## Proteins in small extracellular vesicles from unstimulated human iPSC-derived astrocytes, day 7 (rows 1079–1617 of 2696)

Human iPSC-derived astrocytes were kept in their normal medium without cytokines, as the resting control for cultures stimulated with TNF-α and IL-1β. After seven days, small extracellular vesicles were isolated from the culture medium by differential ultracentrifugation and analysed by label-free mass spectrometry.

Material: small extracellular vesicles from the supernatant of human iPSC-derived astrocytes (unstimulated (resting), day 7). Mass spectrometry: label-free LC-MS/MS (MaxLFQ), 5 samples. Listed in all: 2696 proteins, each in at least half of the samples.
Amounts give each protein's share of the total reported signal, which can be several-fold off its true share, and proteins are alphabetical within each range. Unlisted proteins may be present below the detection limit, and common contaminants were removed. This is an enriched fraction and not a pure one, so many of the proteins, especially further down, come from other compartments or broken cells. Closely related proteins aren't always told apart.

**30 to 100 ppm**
Gene name,Protein id,Known location
ABCA1,O95477,cell membrane and endosome
ABCB6,Q9NP58,cell membrane and mitochondrion
ABCC3,O15438,basolateral cell membrane and basal cell membrane
ABCC4,O15439,basolateral cell membrane and apical cell membrane
ABCF1,Q8NE71,cytoplasm and nucleus
ACKR3,P25106,cell membrane and early endosome
ACP2,P11117,lysosome
ACTR1B,P42025,cytoplasm and cytoskeleton
ADAM12,O43184,cell membrane and secreted
ADAMTS16,Q8TE57,secreted and extracellular space
ADCY2,Q08462,membrane and cell membrane
ADCY9,O60503,cell membrane
ADK,P55263,nucleus and cytoplasm
ADORA1,P30542,cell membrane
ADSL,P30566,
ADSS2,P30520,cytoplasm and mitochondrion
AFDN,P55196,cell junction and adherens junction
AHSA1,O95433,cytoplasm and cytosol
AIMP1,Q12904,nucleus and cytoplasm
AKR7A2,O43488,mitochondrion and Golgi
AKT1,P31749,cytoplasm and nucleus
ALDH1L1,O75891,cytoplasm and cytosol
ALDOB,P05062,cytoplasm and cytosol
ANKRD13A,Q8IZ07,cell membrane and late endosome
ANTXR2,P58335,cell membrane and endoplasmic reticulum
ANXA3,P12429,
AP1G1,O43747,Golgi and cytoplasmic vesicle
AP2S1,P53680,cell membrane and membrane
AP3B1,O00203,cytoplasmic vesicle and clathrin-coated vesicle membrane
AP3D1,O14617,cytoplasm and Golgi
APMAP,Q9HDC9,membrane
APPL1,Q9UKG1,early endosome membrane and nucleus
APPL2,Q8NEU8,early endosome membrane and nucleus
APRT,P07741,cytoplasm
ARCN1,P48444,cytoplasm and Golgi
ARF5,P84085,Golgi and cytoplasm
ARG1,P05089,cytoplasm and cytoplasmic granule
ARHGAP12,Q8IWW6,
ARHGAP17,Q68EM7,membrane and cytoplasm
ARHGAP35,Q9NRY4,cytoplasm and cytoskeleton
ARHGEF7,Q14155,cell junction and focal adhesion
ARL15,Q9NXU5,
ARL6IP5,O75915,endoplasmic reticulum and cell membrane
ARL8B,Q9NVJ2,late endosome membrane and lysosome
ARRDC1,Q8N5I2,cell membrane
ASAH1,Q13510,lysosome and secreted
ASAP1,Q9ULH1,cytoplasm and membrane
ASL,P04424,
ASMTL,O95671,
ASNS,P08243,
ATL3,Q6DD88,endoplasmic reticulum
ATP11C,Q8NB49,cell membrane and endoplasmic reticulum
ATP2B3/ATP2B2,Q16720,cell membrane and presynaptic cell membrane
ATP5F1A,P25705,mitochondrion and cell membrane
ATP6V0D1,P61421,membrane and lysosome
ATP6V1C1,P21283,cytoplasmic vesicle and secretory vesicle
ATP6V1E1,P36543,apical cell membrane and cytoplasmic vesicle
ATP6V1G1,O75348,apical cell membrane
ATP6V1H,Q9UI12,cytoplasmic vesicle and clathrin-coated vesicle membrane
ATP9A,O75110,early endosome membrane and recycling endosome membrane
ATRN,O75882,cell membrane and secreted
ATXN10,Q9UBB4,cytoplasm and perinuclear region
BAG5,Q9UL15,
BANF1,O75531,nucleus and chromosome
BICD2,Q8TD16,Golgi and cytoplasm
BLVRB,P30043,cytoplasm
BMPR2,Q13873,cell membrane
BOLA2,Q9H3K6,cytoplasm and nucleus
BPNT1,O95861,
BRK1,Q8WUW1,cytoplasm and cytoskeleton
C12orf57,Q99622,cytoplasm
C1orf198,Q9H425,cytoplasm
C1orf226,A1L170,
CACHD1,Q5VU97,membrane
CADM3,Q8N126,cell membrane and cell junction
CALB2,P22676,synapse and cell projection
CAMK1D,Q8IU85,cytoplasm and nucleus
CAPRIN1,Q14444,cytoplasm and cytoplasmic ribonucleoprotein granule
CAPS,Q13938,cytoplasm
CAST,P20810,
CAV2,P51636,nucleus and cytoplasm
CC2D1A,Q6P1N0,cytoplasm and nucleus
CCDC80,Q76M96,secreted and extracellular space
CCN1,O00622,secreted
CCN2,P29279,secreted and extracellular space
CCNY,Q8ND76,cell membrane and nucleus
CD46,P15529,cytoplasmic vesicle and secretory vesicle
CD74,P04233,cell membrane and endoplasmic reticulum
CDC42BPA,Q5VT25,cytoplasm and cell projection
CDH11,P55287,cell membrane
CDH6,P55285,cell membrane
CDV3,Q9UKY7,cytoplasm
CHL1,O00533,cell membrane and secreted
CHMP2B,Q9UQN3,cytoplasm and cytosol
CHORDC1,Q9UHD1,
CLDND1,Q9NY35,cell junction and tight junction
CLIP1,P30622,cytoplasm and cytoskeleton
CLTB,P09497,cytoplasmic vesicle membrane and membrane
CMBL,Q96DG6,cytoplasm and cytosol
COL11A1,P12107,secreted and extracellular space
COL3A1,P02461,secreted and extracellular space
COL5A1,P20908,secreted and extracellular space
COL6A3,P12111,secreted and extracellular space
COPE,O14579,cytoplasm and Golgi
COPS2,P61201,cytoplasm and nucleus
COPS3,Q9UNS2,cytoplasm and nucleus
COPS5,Q92905,cytoplasm and cytosol
CORO1B,Q9BR76,cytoplasm and cytoskeleton
CRB2,Q5IJ48,apical cell membrane and cytoplasm
CSTB,P04080,cytoplasm and nucleus
CTPS1,P17812,cytoplasm and cytosol
CTSC,P53634,lysosome
CTSD,P07339,lysosome and melanosome
CUL1,Q13616,
CUTA,O60888,
CXCR4,P61073,cell membrane and cell junction
CYB5B,O43169,mitochondrion
CZIB,Q9NWV4,
DCTN3,O75935,cytoplasm and cytoskeleton
DCUN1D3,Q8IWE4,cell membrane and cytoplasm
DDOST,P39656,endoplasmic reticulum
DDX19B,Q9UMR2,cytoplasm and nucleus
DDX6,P26196,cytoplasm and p-body
DECR1,Q16698,mitochondrion
DIAPH1,O60610,cell membrane and cell projection
DLGAP4,Q9Y2H0,membrane
DNAJB1,P25685,cytoplasm and nucleus
DNAJC13,O75165,early endosome and early endosome membrane
DNAJC7,Q99615,cytoplasm and nucleus
DNASE1L1,P49184,endoplasmic reticulum
DOCK5,Q9H7D0,cytoplasm and cell membrane
DOCK7,Q96N67,cell projection and axon
DOP1B,Q9Y3R5,early endosome membrane and Golgi
DPYD,Q12882,cytoplasm
DTNA,Q9Y4J8,cytoplasm and synapse
DTYMK,P23919,
DUSP3,P51452,nucleus and cytoplasm
DYNLRB1,Q9NP97,cytoplasm and cytoskeleton
DYNLT1,P63172,Golgi and cytoplasm
ECHDC1,Q9NTX5,cytoplasm and cytosol
ECPAS,Q5VYK3,endoplasmic reticulum and endosome
EEF1A2,Q05639,endoplasmic reticulum
EFR3A,Q14156,cell membrane and cytoplasm
EFTUD2,Q15029,nucleus
EHD3,Q9NZN3,recycling endosome membrane and cell membrane
EIF1AX/EIF1AY,P47813,cytoplasm
EIF2A,Q9BY44,
EIF2AK2,P19525,cytoplasm and nucleus
EIF2S2,P20042,cytoplasm and cytosol
EIF3B,P55884,cytoplasm and stress granule
EIF3C/EIF3CL,Q99613,cytoplasm
EIF3D,O15371,cytoplasm
EIF3F,O00303,cytoplasm
EIF3I,Q13347,cytoplasm
EIF3J,O75822,cytoplasm
EIF3M,Q7L2H7,cytoplasm
EIF4E,P06730,cytoplasm and p-body
EIF4G1,Q04637,cytoplasm and nucleus
EIF4G2,P78344,
EIF5B,O60841,cytoplasm
ELMO2,Q96JJ3,cytoplasm and cytosol
ELOC,Q15369,nucleus
EMILIN2,Q9BXX0,secreted and extracellular space
EMP3,P54852,membrane
ENOPH1,Q9UHY7,cytoplasm and nucleus
ENPP1,P22413,cell membrane and basolateral cell membrane
EPN1,Q9Y6I3,cytoplasm and cell membrane
EPS15,P42566,cytoplasm and cell membrane
ERLIN2,O94905,endoplasmic reticulum
ERP29,P30040,endoplasmic reticulum and melanosome
ESYT1,Q9BSJ8,endoplasmic reticulum and cell membrane
EXOC1,Q9NV70,midbody and midbody ring
EXOC2,Q96KP1,midbody and midbody ring
EXOC3,O60645,cytoplasm and perinuclear region
EXOC6B,Q9Y2D4,
EXOC8,Q8IYI6,cytoplasm and perinuclear region
F11R,Q9Y624,cell junction and tight junction
F3,P13726,membrane and secreted
FAH,P16930,
FAHD2A/FAHD2B,Q96GK7,mitochondrion
FAT4,Q6V0I7,membrane
FBLN1,P23142,secreted and extracellular space
FH,P07954,mitochondrion and cytoplasm
FHL2,Q14192,cytoplasm and nucleus
FKBP10,Q96AY3,endoplasmic reticulum
FLII,Q13045,nucleus and cytoplasm
FMNL3,Q8IVF7,cytoplasm and cell membrane
FRMD8,Q9BZ67,cytoplasm and cytosol
FRS2,Q8WU20,endomembrane system
FRYL,O94915,
FRZB,Q92765,secreted
FXYD6,Q9H0Q3,cell membrane
FZD2,Q14332,membrane and cell membrane
FZD3,Q9NPG1,membrane and cell membrane
G3BP1,Q13283,cytoplasm and cytosol
GAB1,Q13480,
GALK1,P51570,
GALNT2,Q10471,Golgi and secreted
GAMT,Q14353,
GATM,P50440,mitochondrion and cytoplasm
GBA3,Q9H227,cytoplasm and cytosol
GBE1,Q04446,
GCDH,Q92947,mitochondrion
GET3,O43681,cytoplasm and endoplasmic reticulum
GFPT1,Q06210,
GGCT,O75223,
GGT1/GGT3P/GGT2P,P19440,cell membrane
GK/GK3,P32189,mitochondrion and nucleus
GLTP,Q9NZD2,cytoplasm
GMPPB,Q9Y5P6,cytoplasm
GPS1,Q13098,cytoplasm and nucleus
GPX1,P07203,cytoplasm and mitochondrion
GRHPR,Q9UBQ7,
GRIA1,P42261,cell membrane and endoplasmic reticulum
GRIK2,Q13002,cell membrane and postsynaptic cell membrane
GSDME,O60443,cell membrane and cytoplasm
GSK3B,P49841,cytoplasm and nucleus
GSR,P00390,mitochondrion and cytoplasm
GSTM2,P28161,cytoplasm
GSTO1,P78417,cytoplasm and cytosol
HAGH,Q16775,mitochondrion and cytoplasm
HEBP1,Q9NRV9,cytoplasm
HEBP2,Q9Y5Z4,cytoplasm and mitochondrion
HIP1,O00291,cytoplasm and nucleus
HLA-C,P10321,cell membrane and endoplasmic reticulum
HM13,Q8TCT9,endoplasmic reticulum and membrane
HNRNPA1/HNRNPA1L2,P09651,nucleus and cytoplasm
HNRNPA2B1,P22626,nucleus and nucleoplasm
HNRNPD,Q14103,nucleus and cytoplasm
HNRNPR,O43390,nucleus and microsome
HPRT1,P00492,cytoplasm
HSD17B10,Q99714,mitochondrion
HSD17B12,Q53GQ0,endoplasmic reticulum
HSPA12A,O43301,cytoplasm and nucleus
HSPA4L,O95757,cytoplasm and nucleus
HSPE1,P61604,mitochondrion
HUWE1,Q7Z6Z7,cytoplasm and nucleus
HYCC1,Q9BYI3,cytoplasm and cytosol
IDE,P14735,cytoplasm and cytosol
IDH2,P48735,mitochondrion
IDI1,Q13907,peroxisome
IGF2BP2,Q9Y6M1,nucleus and cytoplasm
IGF2BP3,O00425,nucleus and cytoplasm
IGFBP5,P24593,secreted and cytoplasm
IMPA1,P29218,cytoplasm
IQGAP2,Q13576,
IQGAP3,Q86VI3,
IRGQ,Q8WZA9,lysosome and cytoplasmic vesicle
ITCH,Q96J02,cell membrane and cytoplasm
ITGB1BP1,O14713,nucleus and cytoplasm
ITM2B,Q9Y287,Golgi and cell membrane
ITPA,Q9BY32,cytoplasm
JAG1,P78504,membrane and cell membrane
JAK1,P23458,endomembrane system
JPT2,Q9H910,cytoplasm and nucleus
KARS1,Q15046,cytoplasm and cytosol
KCTD12,Q96CX2,presynaptic cell membrane and postsynaptic cell membrane
KIF13B,Q9NQT8,cytoplasm and cytoskeleton
KIF23,Q02241,nucleus and cytoplasm
KIF26B,Q2KJY2,cytoplasm and cytoskeleton
KIF2A,O00139,cytoplasm and cytoskeleton
KIF5C,O60282,cytoplasm and cytoskeleton
KIT,P10721,cell membrane and cytoplasm
KPNA2,P52292,cytoplasm and nucleus
KPNA4,O00629,cytoplasm and nucleus
KYAT3,Q6YP21,
LAMTOR1,Q6IAA8,lysosome and late endosome membrane
LANCL1,O43813,cytoplasm and cell membrane
LEFTY2/LEFTY1,O00292,secreted
LHFPL2,Q6ZUX7,membrane
LHFPL6,Q9Y693,membrane
LIMA1,Q9UHB6,cytoplasm and cell junction
LIX1L,Q8IVB5,
LMAN2,Q12907,endoplasmic reticulum and Golgi
LNPEP,Q9UIQ6,cell membrane and secreted
LRP8,Q14114,cell membrane and secreted
LRRC47,Q8N1G4,
LRRC57,Q8N9N7,membrane
LRRC8A,Q8IWT6,cell membrane and lysosome
LRRN1,Q6UXK5,membrane
LSS,P48449,endoplasmic reticulum
LTBP1,Q14766,secreted and extracellular space
LYPD1,Q8N2G4,cell membrane
LYPLA1,O75608,cytoplasm and cell membrane
LZTFL1,Q9NQ48,cytoplasm
MACROH2A1,O75367,nucleus and chromosome
MAGED2,Q9UNF1,
MAP1LC3B/MAP1LC3B2,Q9GZQ8,cytoplasmic vesicle and autophagosome membrane
MAP2K2,P36507,cytoplasm and membrane
MAP4,P27816,cytoplasm and cytoskeleton
MAPK3,P27361,cytoplasm and nucleus
MARK3,P27448,cell membrane and cell projection
MARS1,P56192,cytoplasm and cytosol
MAT2A,P31153,
MCTS1/MCTS2,Q9ULC4,cytoplasm
MEGF10,Q96KG7,cell membrane and cell projection
MIB1,Q86YT6,cytoplasm and cytoskeleton
MICA,Q29983,cell membrane and cytoplasm
MICAL1,Q8TDZ2,cytoplasm and cytoskeleton
MICAL3,Q7RTP6,cytoplasm and cell cortex
MID1,O15344,cytoplasm and cytoskeleton
MINK1,Q8N4C8,cytoplasm and postsynaptic density
MMP14,P50281,cell membrane and melanosome
MPDZ,O75970,cell membrane and apical cell membrane
MPI,P34949,cytoplasm
MPP2,Q14168,cytoplasm and cytoskeleton
MTAP,Q13126,cytoplasm and nucleus
MVK,Q03426,cytoplasm and peroxisome
MYG1,Q9HB07,nucleus and nucleoplasm
MYLK,Q15746,cytoplasm and cell projection
MYO9B,Q13459,cytoplasm and cell cortex
NAXE,Q8NCW5,mitochondrion and secreted
NCALD,P61601,
NCL,P19338,nucleus and nucleolus
NDRG3,Q9UGV2,
NDRG4,Q9ULP0,cytoplasm and cytosol
NECAP2,Q9NVZ3,cytoplasmic vesicle and clathrin-coated vesicle membrane
NEDD4,P46934,cytoplasm and nucleus
NIT2,Q9NQR4,cytoplasm
NKAIN3,Q8N8D7,cell membrane
NLN,Q9BYT8,mitochondrion and cytoplasm
NNMT,P40261,cytoplasm
NOTCH2,Q04721,cell membrane and nucleus
NPC1,O15118,late endosome membrane and lysosome
NPLOC4,Q8TAT6,cytoplasm and cytosol
NPM1,P06748,nucleus and nucleolus
NQO1,P15559,cytoplasm and cytosol
NSDHL,Q15738,endoplasmic reticulum and lipid droplet
NXN,Q6DKJ4,cytoplasm and cytosol
OCC1,Q8TAD7,
OLFML2B,Q68BL8,secreted
OPTN,Q96CV9,cytoplasm and perinuclear region
OSBP,P22059,cytoplasm and cytosol
OSTF1,Q92882,cytoplasm
OXSR1,O95747,cytoplasm
PAFAH1B2,P68402,cytoplasm
PAIP1,Q9H074,cytoplasm
PALS1,Q8N3R9,Golgi and cell membrane
PCDH7,O60245,cell membrane
PCNA,P12004,nucleus
PDAP1,Q13442,
PDCD5,O14737,
PDLIM5,Q96HC4,postsynaptic density and presynapse
PDLIM7,Q9NR12,cytoplasm and cytoskeleton
PDXK,O00764,cytoplasm and cytosol
PFAS,O15067,cytoplasm
PFDN1,O60925,
PFDN2,Q9UHV9,nucleus and cytoplasm
PFDN5,Q99471,nucleus and cytoplasm
PFDN6,O15212,
PGM2L1,Q6PCE3,cytoplasm and cytosol
PGRMC2,O15173,membrane and nucleus
PHLDA3,Q9Y5J5,cytoplasm and membrane
PIN1,Q13526,nucleus and cytoplasm
PIP5K1A,Q99755,cell membrane and cytoplasm
PKN1,Q16512,cytoplasm and nucleus
PKN2,Q16513,cytoplasm and nucleus
PLAA,Q9Y263,nucleus and cytoplasm
PLAU,P00749,secreted
PLEKHA5,Q9HAU0,cytoplasm
PLPBP,O94903,
PLPP1,O14494,cell membrane and apical cell membrane
PLPP3,O14495,cell membrane and basolateral cell membrane
PLXNA4,Q9HCM2,cell membrane
PLXNC1,O60486,membrane
PMVK,Q15126,cytoplasm and cytosol
PON2,Q15165,membrane
PPFIA1,Q13136,cytoplasm and cell cortex
PPFIBP1,Q86W92,cytoplasm and cell cortex
PPME1,Q9Y570,
PPP1R12A,O14974,cytoplasm and cytoskeleton
PPP1R14B,Q96C90,cytoplasm
PPP1R18,Q6NYC8,cytoplasm and cytoskeleton
PPP2R5E,Q16537,cytoplasm
PPP3CA,Q08209,cytoplasm and cell membrane
PPP5C,P53041,nucleus and cytoplasm
PREX1,Q8TCU6,cytoplasm and cytosol
PRKAA1,Q13131,cytoplasm and nucleus
PRKAG1,P54619,
PRMT1,Q99873,nucleus and nucleoplasm
PRMT5,O14744,cytoplasm and nucleus
PRNP,P04156,cell membrane and Golgi
PRPS1,P60891,
PSAP,P07602,lysosome and secreted
PSD3,Q9NYI0,cell membrane and cell projection
PSEN1,P49768,endoplasmic reticulum and Golgi
PSMB4,P28070,cytoplasm and nucleus
PSMB6,P28072,cytoplasm and nucleus
PSMB7,Q99436,cytoplasm and nucleus
PSMC1,P62191,cytoplasm and nucleus
PSMC4,P43686,cytoplasm and nucleus
PSMD12,O00232,
PSMD14,O00487,
PSMD5,Q16401,
PSMD7,P51665,
PSMD8,P48556,
PSPH,P78330,cytoplasm and cytosol
PTK2,Q05397,cell junction and focal adhesion
PTPA,Q15257,cytoplasm and nucleus
PTPRJ,Q12913,cell membrane and cell projection
PTPRK,Q15262,cell junction and adherens junction
PTTG1IP,P53801,membrane and cytoplasm
QARS1,P47897,cytoplasm and cytosol
QDPR,P09417,
RAB12,Q6IQ22,recycling endosome membrane and lysosome
RAB22A,Q9UL26,endosome membrane and cell membrane
RAB4A,P20338,membrane and cytoplasm
RABGAP1,Q9Y3P9,cytoplasm and cytosol
RANGAP1,P46060,cytoplasm and nucleus
RBBP7,Q16576,nucleus
RCN2,Q14257,endoplasmic reticulum
REEP5,Q00765,endoplasmic reticulum and sarcoplasmic reticulum membrane
RGMA,Q96B86,cell membrane
RHEB,Q15382,endomembrane system and lysosome
RIC8A,Q9NPQ8,cytoplasm and cell cortex
RND3,P61587,Golgi
ROCK1,Q13464,cytoplasm and cytoskeleton
RPL10,P27635,cytoplasm
RPL13A,P40429,cytoplasm
RPL21,P46778,cytoplasm and cytosol
RPL22,P35268,cytoplasm
RPL26/RPL26L1,P61254,cytoplasm
RPL28,P46779,cytoplasm
RPL30,P62888,cytoplasm
RPL32,P62910,cytoplasm
RPL34,P49207,cytoplasm and cytosol
RPL35,P42766,cytoplasm
RPL9,P32969,cytoplasm
RPS10/RPS10P5,P46783,cytoplasm and nucleus
RPS15A,P62244,cytoplasm and nucleus
RPS20,P60866,cytoplasm
RPS23,P62266,cytoplasm and cytosol
RPS24,P62847,cytoplasm and nucleus
RPS26/RPS26P11,P62854,cytoplasm and cytosol
RPS27L,Q71UM5,
RPS5,P46782,cytoplasm and nucleus
RRAGC,Q9HB90,cytoplasm and nucleus
RRM1,P23921,cytoplasm
RTN1,Q16799,endoplasmic reticulum and Golgi
RUFY3,Q7L099,cytoplasm and endomembrane system
S100A9,P06702,secreted and cytoplasm
S100B,P04271,cytoplasm and nucleus
SBF1,O95248,cytoplasm and perinuclear region
SCAMP3,O14828,membrane
SCAMP4,Q969E2,membrane
SDC1,P18827,membrane and secreted
SEC13,P55735,cytoplasmic vesicle and copii-coated vesicle membrane
SEC23A,Q15436,cytoplasmic vesicle and copii-coated vesicle membrane
SEC24C,P53992,cytoplasmic vesicle and copii-coated vesicle membrane
SEC24D,O94855,cytoplasmic vesicle and copii-coated vesicle membrane
SEC31A,O94979,cytoplasm and cytoplasmic vesicle
SELENBP1,Q13228,nucleus and cytoplasm
SEPTIN5,Q99719,cytoplasm and cytoskeleton
SERBP1,Q8NC51,cytoplasm and nucleus
SFRP4,Q6FHJ7,secreted
SH3BGRL,O75368,cytoplasm and cytosol
SH3BGRL3,Q9H299,cytoplasm and cytosol
SH3GLB1,Q9Y371,cytoplasm and Golgi
SLC12A4,Q9UP95,cell membrane
SLC12A7,Q9Y666,cell membrane
SLC22A23,A1A5C7,membrane
SLC29A2,Q14542,apical cell membrane and basolateral cell membrane
SLC2A12,Q8TD20,cell membrane and endomembrane system
SLC2A3,P11169,cell membrane and perikaryon
SLC31A1,O15431,cell membrane and early endosome membrane
SLC35F1,Q5T1Q4,cytoplasmic vesicle and secretory vesicle
SLC38A3,Q99624,cell membrane and basolateral cell membrane
SLC5A3,P53794,apical cell membrane and basolateral cell membrane
SLC5A6,Q9Y289,cell membrane and apical cell membrane
SLC6A6,P31641,cell membrane
SLCO3A1,Q9UIG8,basolateral cell membrane and apical cell membrane
SMOC1,Q9H4F8,secreted and extracellular space
SNX17,Q15036,cytoplasm and early endosome
SNX2,O60749,early endosome membrane and cell projection
SNX27,Q96L92,early endosome membrane and cytoplasm
SNX9,Q9Y5X1,cytoplasmic vesicle membrane and cell membrane
SORBS1,Q9BX66,cell junction and adherens junction
SORT1,Q99523,Golgi and endosome membrane
SPAG9,O60271,cytoplasm and perinuclear region
SPART,Q8N0X7,cytoplasm and midbody
SQSTM1,Q13501,cytoplasmic vesicle and autophagosome
SRP68,Q9UHB9,cytoplasm and nucleus
SRP72,O76094,cytoplasm and endoplasmic reticulum
SSC5D,A1L4H1,secreted and cytoplasm
STAT2,P52630,cytoplasm and nucleus
STK38L,Q9Y2H1,cytoplasm and cytoskeleton
STON1,Q9Y6Q2,cytoplasm and membrane
STUB1,Q9UNE7,cytoplasm and nucleus
STX1B,P61266,membrane and nucleus
STX7,O15400,early endosome membrane
SUGT1,Q9Y2Z0,cytoplasm and nucleus
SUMO2/SUMO4,P61956,nucleus and pml body
SVIL,O95425,cell membrane and cytoplasm
SWAP70,Q9UH65,cytoplasm and cell membrane
SYT11,Q9BT88,cytoplasmic vesicle membrane and perikaryon
TALDO1,P37837,nucleus and cytoplasm
TBC1D10A,Q9BXI6,cell projection and microvillus
TBC1D10B,Q4KMP7,cytoplasm and cell membrane
TBCD,Q9BTW9,cell junction and tight junction
THBS3,P49746,
THOP1,P52888,cytoplasm
TIGAR,Q9NQ88,cytoplasm and nucleus
TIPRL,O75663,cytoplasm
TMED10,P49755,endoplasmic reticulum and Golgi
TMEM43,Q9BTV4,endoplasmic reticulum and nucleus
TMOD3,Q9NYL9,cytoplasm and cytoskeleton
TMSB4X,P62328,cytoplasm and cytoskeleton
TMX1,Q9H3N1,endoplasmic reticulum and mitochondrion
TMX3,Q96JJ7,endoplasmic reticulum
TOM1,O60784,cytoplasm and endosome membrane
TOM1L1,O75674,Golgi and endosome membrane
TRIM2,Q9C040,cytoplasm
TRIO,O75962,cytoplasm and cell projection
TSN,Q15631,cytoplasm and nucleus
TSPAN4,O14817,cell membrane
TST,Q16762,mitochondrion
TUFM,P49411,mitochondrion
TXNL1,O43396,cytoplasm and nucleus
TYK2,P29597,
UBASH3B,Q8TF42,cytoplasm and nucleus
UBE2D3/UBE2D2,P61077,cell membrane and endosome membrane
UBE2H,P62256,
UBQLN1,Q9UMX0,cytoplasm and nucleus
UBR4,Q5T4S7,cytoplasm and cytoskeleton
UBTD2,Q8WUN7,cytoplasm
UBXN6,Q9BZV1,cytoplasm and cytosol
UGGT1,Q9NYU2,endoplasmic reticulum
UMPS,P11172,
USO1,O60763,cytoplasm and cytosol
VAPA,Q9P0L0,endoplasmic reticulum and cell membrane
VBP1,P61758,cytoplasm and nucleus
VCPIP1,Q96JH7,nucleus and cytoplasm
VDAC2,P45880,mitochondrion and membrane
VPS26B,Q4G0F5,cytoplasm and membrane
VPS29,Q9UBQ0,cytoplasm and membrane
WASHC5,Q12768,cytoplasm and cytosol
WDFY1,Q8IWB7,early endosome
WDR44,Q5JSH3,cytoplasm and cytosol
WDR77,Q9BQA1,nucleus and cytoplasm